AP complex subunit beta (AP1B1), Gallus gallus

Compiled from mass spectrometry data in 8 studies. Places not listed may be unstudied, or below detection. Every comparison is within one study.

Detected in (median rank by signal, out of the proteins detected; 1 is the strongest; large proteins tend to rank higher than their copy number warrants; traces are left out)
brain; #350 of 6300 (1 study)
bursa of Fabricius (Gallus gallus with Reticuloendotheliosis virus); #490 of 5600 (1 study)
chondrogenic micromass culture; #630 of 5900 (1 study)
liver; #740 of 5300 (1 study)
midbrain; #780 of 5800 (1 study)
embryonic fibroblasts; #570 of 2300 (1 study)
DT40 cells; #850 of 5100 (2 studies, 770 to 930)

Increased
day 15 vs day 1 of chondrogenic culture — chondrogenic micromass cultures from chicken embryonic limb bud chondroprogenitor cells — 1.7x (n=3)
day 6 vs day 1 of chondrogenic culture — chondrogenic micromass cultures from chicken embryonic limb bud chondroprogenitor cells — 1.7x (n=3)